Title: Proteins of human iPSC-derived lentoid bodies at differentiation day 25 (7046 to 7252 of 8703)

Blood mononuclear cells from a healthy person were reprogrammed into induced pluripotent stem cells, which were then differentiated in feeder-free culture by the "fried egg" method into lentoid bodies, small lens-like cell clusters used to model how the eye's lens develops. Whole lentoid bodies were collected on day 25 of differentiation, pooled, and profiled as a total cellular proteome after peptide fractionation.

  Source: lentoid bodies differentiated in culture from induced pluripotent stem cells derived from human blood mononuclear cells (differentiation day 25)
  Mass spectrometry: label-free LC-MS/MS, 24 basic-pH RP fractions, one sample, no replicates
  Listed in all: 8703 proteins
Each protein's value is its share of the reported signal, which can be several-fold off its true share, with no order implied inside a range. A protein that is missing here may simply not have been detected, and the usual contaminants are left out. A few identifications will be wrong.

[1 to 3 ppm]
{"gene": "ABCB8", "accession": "Q9NUT2", "description": "Mitochondrial potassium channel ATP-binding subunit"}
{"gene": "ABHD14A", "accession": "Q9BUJ0", "description": "Protein ABHD14A"}
{"gene": "ACTBL2", "accession": "Q562R1", "description": "Beta-actin-like protein 2"}
{"gene": "ADCK1", "accession": "Q86TW2", "description": "AarF domain-containing protein kinase 1"}
{"gene": "ADCY6", "accession": "O43306", "description": "Adenylate cyclase type 6"}
{"gene": "AFG1L", "accession": "Q8WV93", "description": "AFG1-like ATPase"}
{"gene": "AGA", "accession": "P20933", "description": "N(4)-(beta-N-acetylglucosaminyl)-L-asparaginase"}
{"gene": "ANKIB1", "accession": "Q9P2G1", "description": "Ankyrin repeat and IBR domain-containing protein 1"}
{"gene": "ANKRD45", "accession": "Q5TZF3", "description": "Ankyrin repeat domain-containing protein 45"}
{"gene": "APOBEC3B", "accession": "Q9UH17", "description": "DNA dC->dU-editing enzyme APOBEC-3B"}
{"gene": "ARHGAP24", "accession": "Q8N264", "description": "Rho GTPase-activating protein 24"}
{"gene": "ARHGEF3/NET1", "accession": "Q9NR81", "description": "Rho guanine nucleotide exchange factor 3"}
{"gene": "ATG10", "accession": "Q9H0Y0", "description": "Ubiquitin-like-conjugating enzyme ATG10"}
{"gene": "ATL1", "accession": "Q8WXF7", "description": "Atlastin-1"}
{"gene": "ATN1", "accession": "P54259", "description": "Atrophin-1"}
{"gene": "ATXN1", "accession": "P54253", "description": "Ataxin-1"}
{"gene": "AUTS2", "accession": "Q8WXX7", "description": "Autism susceptibility gene 2 protein"}
{"gene": "B4GALT5/B4GALT6", "accession": "O43286", "description": "Beta-1,4-galactosyltransferase 5"}
{"gene": "BLM", "accession": "P54132", "description": "RecQ-like DNA helicase BLM"}
{"gene": "BMPR1A", "accession": "P36894", "description": "Bone morphogenetic protein receptor type-1A"}
{"gene": "BNIP3L", "accession": "O60238", "description": "BCL2/adenovirus E1B 19 kDa protein-interacting protein 3-like"}
{"gene": "BRF1", "accession": "Q92994", "description": "Transcription factor IIIB 90 kDa subunit"}
{"gene": "CALHM5", "accession": "Q8N5C1", "description": "Calcium homeostasis modulator protein 5"}
{"gene": "CAMK4", "accession": "Q16566", "description": "Calcium/calmodulin-dependent protein kinase type IV"}
{"gene": "CASP10", "accession": "Q92851", "description": "Caspase-10"}
{"gene": "CCDC82", "accession": "Q8N4S0", "description": "Coiled-coil domain-containing protein 82"}
{"gene": "CCNDBP1", "accession": "O95273", "description": "Cyclin-D1-binding protein 1"}
{"gene": "CDC42BPG", "accession": "Q6DT37", "description": "Serine/threonine-protein kinase MRCK gamma"}
{"gene": "CDIN1", "accession": "Q9Y2V0", "description": "CDAN1-interacting nuclease 1"}
{"gene": "CDKN2A", "accession": "P42771", "description": "Cyclin-dependent kinase inhibitor 2A"}
{"gene": "CEBPD", "accession": "P49716", "description": "CCAAT/enhancer-binding protein delta"}
{"gene": "CETN2", "accession": "P41208", "description": "Centrin-2"}
{"gene": "CHN1", "accession": "P15882", "description": "N-chimaerin"}
{"gene": "CHRM2", "accession": "P08172", "description": "Muscarinic acetylcholine receptor M2"}
{"gene": "CHST2", "accession": "Q9Y4C5", "description": "Carbohydrate sulfotransferase 2"}
{"gene": "CILP2", "accession": "Q8IUL8", "description": "Cartilage intermediate layer protein 2"}
{"gene": "CREB3L1", "accession": "Q96BA8", "description": "Cyclic AMP-responsive element-binding protein 3-like protein 1"}
{"gene": "CREG1", "accession": "O75629", "description": "Protein CREG1"}
{"gene": "CRPPA", "accession": "A4D126", "description": "D-ribitol-5-phosphate cytidylyltransferase"}
{"gene": "CTDSPL", "accession": "O15194", "description": "CTD small phosphatase-like protein"}
{"gene": "CWF19L2", "accession": "Q2TBE0", "description": "CWF19-like protein 2"}
{"gene": "D2HGDH", "accession": "Q8N465", "description": "D-2-hydroxyglutarate dehydrogenase, mitochondrial"}
{"gene": "DEPTOR", "accession": "Q8TB45", "description": "DEP domain-containing mTOR-interacting protein"}
{"gene": "DHRS11", "accession": "Q6UWP2", "description": "Dehydrogenase/reductase SDR family member 11"}
{"gene": "DIPK1B", "accession": "Q5VUD6", "description": "Divergent protein kinase domain 1B"}
{"gene": "DNMT3B", "accession": "Q9UBC3", "description": "DNA (cytosine-5)-methyltransferase 3B"}
{"gene": "DPY19L4", "accession": "Q7Z388", "description": "Probable C-mannosyltransferase DPY19L4"}
{"gene": "E2F3", "accession": "O00716", "description": "Transcription factor E2F3"}
{"gene": "EFNB2", "accession": "P52799", "description": "Ephrin-B2"}
{"gene": "ERAL1", "accession": "O75616", "description": "GTPase Era, mitochondrial"}
{"gene": "ETNK1", "accession": "Q9HBU6", "description": "Ethanolamine kinase 1"}
{"gene": "EVPL", "accession": "Q92817", "description": "Envoplakin"}
{"gene": "FAAP100", "accession": "Q0VG06", "description": "Fanconi anemia core complex-associated protein 100"}
{"gene": "FABP7", "accession": "O15540", "description": "Fatty acid-binding protein, brain"}
{"gene": "FADS3", "accession": "Q9Y5Q0", "description": "Fatty acid desaturase 3"}
{"gene": "FAM117B", "accession": "Q6P1L5", "description": "Protein FAM117B"}
{"gene": "FAM193B", "accession": "Q96PV7", "description": "Protein FAM193B"}
{"gene": "FAM89A", "accession": "Q96GI7", "description": "Protein FAM89A"}
{"gene": "FBH1", "accession": "Q8NFZ0", "description": "F-box DNA helicase 1"}
{"gene": "FBLN7", "accession": "Q53RD9", "description": "Fibulin-7"}
{"gene": "FBXW2", "accession": "Q9UKT8", "description": "F-box/WD repeat-containing protein 2"}
{"gene": "FEM1B", "accession": "Q9UK73", "description": "Protein fem-1 homolog B"}
{"gene": "FERMT1", "accession": "Q9BQL6", "description": "Fermitin family homolog 1"}
{"gene": "FES", "accession": "P07332", "description": "Tyrosine-protein kinase Fes/Fps"}
{"gene": "FHIT", "accession": "P49789", "description": "Bis(5'-adenosyl)-triphosphatase"}
{"gene": "FITM2", "accession": "Q8N6M3", "description": "Acyl-coenzyme A diphosphatase FITM2"}
{"gene": "FOXJ3", "accession": "Q9UPW0", "description": "Forkhead box protein J3"}
{"gene": "FRA10AC1", "accession": "Q70Z53", "description": "Protein FRA10AC1"}
{"gene": "FUNDC1", "accession": "Q8IVP5", "description": "FUN14 domain-containing protein 1"}
{"gene": "GAREM1", "accession": "Q9H706", "description": "GRB2-associated and regulator of MAPK protein 1"}
{"gene": "GCAT", "accession": "O75600", "description": "2-amino-3-ketobutyrate coenzyme A ligase, mitochondrial"}
{"gene": "GEM", "accession": "P55040", "description": "GTP-binding protein GEM"}
{"gene": "GIMAP5", "accession": "Q96F15", "description": "GTPase IMAP family member 5"}
{"gene": "GLI2", "accession": "P10070", "description": "Zinc finger protein GLI2"}
{"gene": "GMEB2", "accession": "Q9UKD1", "description": "Glucocorticoid modulatory element-binding protein 2"}
{"gene": "GORASP1", "accession": "Q9BQQ3", "description": "Golgi reassembly-stacking protein 1"}
{"gene": "GPATCH11", "accession": "Q8N954", "description": "G patch domain-containing protein 11"}
{"gene": "GTPBP3", "accession": "Q969Y2", "description": "5-taurinomethyluridine-[tRNA] synthase subunit GTPB3, mitochondrial"}
{"gene": "GYPC", "accession": "P04921", "description": "Glycophorin-C"}
{"gene": "HELZ2", "accession": "Q9BYK8", "description": "3'-5' exoribonuclease HELZ2"}
{"gene": "HES1", "accession": "Q14469", "description": "Transcription factor HES-1"}
{"gene": "HSPBAP1", "accession": "Q96EW2", "description": "HSPB1-associated protein 1"}
{"gene": "IGSF8", "accession": "Q969P0", "description": "Immunoglobulin superfamily member 8"}
{"gene": "IL18R1", "accession": "Q13478", "description": "Interleukin-18 receptor 1"}
{"gene": "IQCB1", "accession": "Q15051", "description": "IQ calmodulin-binding motif-containing protein 1"}
{"gene": "KANSL2", "accession": "Q9H9L4", "description": "KAT8 regulatory NSL complex subunit 2"}
{"gene": "KATNIP", "accession": "O60303", "description": "Katanin-interacting protein"}
{"gene": "KCNK1", "accession": "O00180", "description": "Potassium channel subfamily K member 1"}
{"gene": "KCTD21", "accession": "Q4G0X4", "description": "BTB/POZ domain-containing protein KCTD21"}
{"gene": "KDM2B", "accession": "Q8NHM5", "description": "Lysine-specific demethylase 2B"}
{"gene": "KDM6A", "accession": "O15550", "description": "Lysine-specific demethylase 6A"}
{"gene": "KIF13A", "accession": "Q9H1H9", "description": "Kinesin-like protein KIF13A"}
{"gene": "KIT", "accession": "P10721", "description": "Mast/stem cell growth factor receptor Kit"}
{"gene": "LENG1", "accession": "Q96BZ8", "description": "Leukocyte receptor cluster member 1"}
{"gene": "LINGO1", "accession": "Q96FE5", "description": "Leucine-rich repeat and immunoglobulin-like domain-containing nogo receptor-interacting protein 1"}
{"gene": "LYSMD3", "accession": "Q7Z3D4", "description": "LysM and putative peptidoglycan-binding domain-containing protein 3"}
{"gene": "MAP3K2", "accession": "Q9Y2U5", "description": "Mitogen-activated protein kinase kinase kinase 2"}
{"gene": "MARK1", "accession": "Q9P0L2", "description": "Serine/threonine-protein kinase MARK1"}
{"gene": "MBOAT2", "accession": "Q6ZWT7", "description": "Membrane-bound glycerophospholipid O-acyltransferase 2"}
{"gene": "MCRS1", "accession": "Q96EZ8", "description": "Microspherule protein 1"}
{"gene": "MDP1", "accession": "Q86V88", "description": "Magnesium-dependent phosphatase 1"}
{"gene": "MGAT4B", "accession": "Q9UQ53", "description": "Alpha-1,3-mannosyl-glycoprotein 4-beta-N-acetylglucosaminyltransferase B"}
{"gene": "MIB2", "accession": "Q96AX9", "description": "E3 ubiquitin-protein ligase MIB2"}
{"gene": "MICU1", "accession": "Q9BPX6", "description": "Calcium uptake protein 1, mitochondrial"}
{"gene": "MLKL", "accession": "Q8NB16", "description": "Mixed lineage kinase domain-like protein"}
{"gene": "MON1A", "accession": "Q86VX9", "description": "Vacuolar fusion protein MON1 homolog A"}
{"gene": "MPLKIP", "accession": "Q8TAP9", "description": "M-phase-specific PLK1-interacting protein"}
{"gene": "MRPL35", "accession": "Q9NZE8", "description": "Large ribosomal subunit protein bL35m"}
{"gene": "MT-CYB", "accession": "P00156", "description": "Cytochrome b"}
{"gene": "MTMR10", "accession": "Q9NXD2", "description": "Myotubularin-related protein 10"}
{"gene": "MTRF1L", "accession": "Q9UGC7", "description": "Peptide chain release factor 1-like, mitochondrial"}
{"gene": "NAA38", "accession": "Q9BRA0", "description": "N-alpha-acetyltransferase 38, NatC auxiliary subunit"}
{"gene": "NACAD", "accession": "O15069", "description": "NAC-alpha domain-containing protein 1"}
{"gene": "NAGPA", "accession": "Q9UK23", "description": "N-acetylglucosamine-1-phosphodiester alpha-N-acetylglucosaminidase"}
{"gene": "NANP", "accession": "Q8TBE9", "description": "N-acylneuraminate-9-phosphatase"}
{"gene": "NCAPD3", "accession": "P42695", "description": "Condensin-2 complex subunit D3"}
{"gene": "NCKAP5L", "accession": "Q9HCH0", "description": "Nck-associated protein 5-like"}
{"gene": "NDUFC1", "accession": "O43677", "description": "NADH dehydrogenase [ubiquinone] 1 subunit C1, mitochondrial"}
{"gene": "NECTIN1", "accession": "Q15223", "description": "Nectin-1"}
{"gene": "NEK4", "accession": "P51957", "description": "Serine/threonine-protein kinase Nek4"}
{"gene": "NEURL4", "accession": "Q96JN8", "description": "Neuralized-like protein 4"}
{"gene": "NSUN6", "accession": "Q8TEA1", "description": "tRNA (cytosine(72)-C(5))-methyltransferase NSUN6"}
{"gene": "NXT1", "accession": "Q9UKK6", "description": "NTF2-related export protein 1"}
{"gene": "OSBPL7", "accession": "Q9BZF2", "description": "Oxysterol-binding protein-related protein 7"}
{"gene": "PALMD", "accession": "Q9NP74", "description": "Palmdelphin"}
{"gene": "PCDHB15", "accession": "Q9Y5E8", "description": "Protocadherin beta-15"}
{"gene": "PHC1", "accession": "P78364", "description": "Polyhomeotic-like protein 1"}
{"gene": "PHC2", "accession": "Q8IXK0", "description": "Polyhomeotic-like protein 2"}
{"gene": "PHETA2", "accession": "Q6ICB4", "description": "Sesquipedalian-2"}
{"gene": "PHF1", "accession": "O43189", "description": "PHD finger protein 1"}
{"gene": "PHF20L1", "accession": "A8MW92", "description": "PHD finger protein 20-like protein 1"}
{"gene": "PIAS2", "accession": "O75928", "description": "E3 SUMO-protein ligase PIAS2"}
{"gene": "PIK3IP1", "accession": "Q96FE7", "description": "Phosphoinositide-3-kinase-interacting protein 1"}
{"gene": "PLCB2", "accession": "Q00722", "description": "1-phosphatidylinositol 4,5-bisphosphate phosphodiesterase beta-2"}
{"gene": "PLPP6", "accession": "Q8IY26", "description": "Polyisoprenoid diphosphate/phosphate phosphohydrolase PLPP6"}
{"gene": "POMT1", "accession": "Q9Y6A1", "description": "Protein O-mannosyl-transferase 1"}
{"gene": "PPCDC", "accession": "Q96CD2", "description": "Phosphopantothenoylcysteine decarboxylase"}
{"gene": "PPP1R3G", "accession": "B7ZBB8", "description": "Protein phosphatase 1 regulatory subunit 3G"}
{"gene": "PPTC7", "accession": "Q8NI37", "description": "Protein phosphatase PTC7 homolog"}
{"gene": "PRMT2", "accession": "P55345", "description": "Protein arginine N-methyltransferase 2"}
{"gene": "PRMT9", "accession": "Q6P2P2", "description": "Protein arginine N-methyltransferase 9"}
{"gene": "PSD3", "accession": "Q9NYI0", "description": "PH and SEC7 domain-containing protein 3"}
{"gene": "PYGO1", "accession": "Q9Y3Y4", "description": "Pygopus homolog 1"}
{"gene": "RAB22A", "accession": "Q9UL26", "description": "Ras-related protein Rab-22A"}
{"gene": "RAB3B", "accession": "P20337", "description": "Ras-related protein Rab-3B"}
{"gene": "RERG", "accession": "Q96A58", "description": "Ras-related and estrogen-regulated growth inhibitor"}
{"gene": "RHBDD2", "accession": "Q6NTF9", "description": "Rhomboid domain-containing protein 2"}
{"gene": "RIT1", "accession": "Q92963", "description": "GTP-binding protein Rit1"}
{"gene": "RMI2", "accession": "Q96E14", "description": "RecQ-mediated genome instability protein 2"}
{"gene": "RNF10", "accession": "Q8N5U6", "description": "E3 ubiquitin-protein ligase RNF10"}
{"gene": "RNF135", "accession": "Q8IUD6", "description": "E3 ubiquitin-protein ligase RNF135"}
{"gene": "RNF14", "accession": "Q9UBS8", "description": "E3 ubiquitin-protein ligase RNF14"}
{"gene": "RRAGB", "accession": "Q5VZM2", "description": "Ras-related GTP-binding protein B"}
{"gene": "RTN4IP1", "accession": "Q8WWV3", "description": "NAD(P)H oxidoreductase RTN4IP1, mitochondrial"}
{"gene": "SCLT1", "accession": "Q96NL6", "description": "Sodium channel and clathrin linker 1"}
{"gene": "SELENON", "accession": "Q9NZV5", "description": "Selenoprotein N"}
{"gene": "SENP2", "accession": "Q9HC62", "description": "Sentrin-specific protease 2"}
{"gene": "SESN1", "accession": "Q9Y6P5", "description": "Sestrin-1"}
{"gene": "SINHCAF", "accession": "Q9NP50", "description": "SIN3-HDAC complex-associated factor"}
{"gene": "SLBP", "accession": "Q14493", "description": "Histone RNA hairpin-binding protein"}
{"gene": "SLC16A2", "accession": "P36021", "description": "Monocarboxylate transporter 8"}
{"gene": "SLC1A1", "accession": "P43005", "description": "Excitatory amino acid transporter 3"}
{"gene": "SLC37A3", "accession": "Q8NCC5", "description": "Sugar phosphate exchanger 3"}
{"gene": "SLC67A1", "accession": "Q96BI1", "description": "Solute carrier family 67 member A1"}
{"gene": "SMOC2", "accession": "Q9H3U7", "description": "SPARC-related modular calcium-binding protein 2"}
{"gene": "SNRK", "accession": "Q9NRH2", "description": "SNF-related serine/threonine-protein kinase"}
{"gene": "SNX24", "accession": "Q9Y343", "description": "Sorting nexin-24"}
{"gene": "SOX13", "accession": "Q9UN79", "description": "Transcription factor SOX-13"}
{"gene": "SP2", "accession": "Q02086", "description": "Transcription factor Sp2"}
{"gene": "SPAG5", "accession": "Q96R06", "description": "Sperm-associated antigen 5"}
{"gene": "SPC25", "accession": "Q9HBM1", "description": "Kinetochore protein Spc25"}
{"gene": "SPINK1", "accession": "P00995", "description": "Serine protease inhibitor Kazal-type 1"}
{"gene": "SPPL2B", "accession": "Q8TCT7", "description": "Signal peptide peptidase-like 2B"}
{"gene": "SRSF12", "accession": "Q8WXF0", "description": "Serine/arginine-rich splicing factor 12"}
{"gene": "ST8SIA4", "accession": "Q92187", "description": "CMP-N-acetylneuraminate-poly-alpha-2,8-sialyltransferase"}
{"gene": "SUPT20H", "accession": "Q8NEM7", "description": "Transcription factor SPT20 homolog"}
{"gene": "TAF10", "accession": "Q12962", "description": "Transcription initiation factor TFIID subunit 10"}
{"gene": "TASP1", "accession": "Q9H6P5", "description": "Threonine aspartase 1"}
{"gene": "TBX20", "accession": "Q9UMR3", "description": "T-box transcription factor TBX20"}
{"gene": "TENT2", "accession": "Q6PIY7", "description": "Poly(A) RNA polymerase GLD2"}
{"gene": "TMEM184C", "accession": "Q9NVA4", "description": "Transmembrane protein 184C"}
{"gene": "TMEM30A", "accession": "Q9NV96", "description": "Cell cycle control protein 50A"}
{"gene": "TMEM35A", "accession": "Q53FP2", "description": "Novel acetylcholine receptor chaperone"}
{"gene": "TMUB2", "accession": "Q71RG4", "description": "Transmembrane and ubiquitin-like domain-containing protein 2"}
{"gene": "TNFAIP8L1", "accession": "Q8WVP5", "description": "Tumor necrosis factor alpha-induced protein 8-like protein 1"}
{"gene": "TNFRSF1B", "accession": "P20333", "description": "Tumor necrosis factor receptor superfamily member 1B"}
{"gene": "TRPM4", "accession": "Q8TD43", "description": "Transient receptor potential cation channel subfamily M member 4"}
{"gene": "TRPT1", "accession": "Q86TN4", "description": "tRNA 2'-phosphotransferase 1"}
{"gene": "TSKU", "accession": "Q8WUA8", "description": "Tsukushi"}
{"gene": "TSR3", "accession": "Q9UJK0", "description": "18S rRNA aminocarboxypropyltransferase"}
{"gene": "TUFT1", "accession": "Q9NNX1", "description": "Tuftelin"}
{"gene": "TVP23C/TVP23B", "accession": "Q96ET8", "description": "Golgi apparatus membrane protein TVP23 homolog C"}
{"gene": "TXNL4B", "accession": "Q9NX01", "description": "Thioredoxin-like protein 4B"}
{"gene": "TXNRD3", "accession": "Q86VQ6", "description": "Thioredoxin reductase 3"}
{"gene": "UBE2S", "accession": "Q16763", "description": "Ubiquitin-conjugating enzyme E2 S"}
{"gene": "UBE3D", "accession": "Q7Z6J8", "description": "E3 ubiquitin-protein ligase E3D"}
{"gene": "UBOX5", "accession": "O94941", "description": "RING finger protein 37"}
{"gene": "UPP1", "accession": "Q16831", "description": "Uridine phosphorylase 1"}
{"gene": "WBP2", "accession": "Q969T9", "description": "WW domain-binding protein 2"}
{"gene": "YJU2B", "accession": "P13994", "description": "Probable splicing factor YJU2B"}
{"gene": "ZDHHC18", "accession": "Q9NUE0", "description": "Palmitoyltransferase ZDHHC18"}
{"gene": "ZFHX3", "accession": "Q15911", "description": "Zinc finger homeobox protein 3"}
{"gene": "ZFP30/ZFP14", "accession": "Q9Y2G7", "description": "Zinc finger protein 30 homolog"}
{"gene": "ZFPM2", "accession": "Q8WW38", "description": "Zinc finger protein ZFPM2"}
{"gene": "ZHX3", "accession": "Q9H4I2", "description": "Zinc fingers and homeoboxes protein 3"}
{"gene": "ZNF280D", "accession": "Q6N043", "description": "Zinc finger protein 280D"}
{"gene": "ZNF771", "accession": "Q7L3S4", "description": "Zinc finger protein 771"}